Title: LOC123079258 – Uncharacterized protein in Triticum aestivum

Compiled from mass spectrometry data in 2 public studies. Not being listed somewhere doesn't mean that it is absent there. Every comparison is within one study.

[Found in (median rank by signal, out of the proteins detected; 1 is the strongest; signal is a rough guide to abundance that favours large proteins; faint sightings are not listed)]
- root  rank 1400 of 6100 (1 study)
- leaf  rank 2800 of 4100 (1 study)

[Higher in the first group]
- drought (20% PEG-6000, 8 days) vs control [leaves of hydroponically grown wheat seedlings (cultivar Leningradskaya 6)]: 1.3-fold (n=3)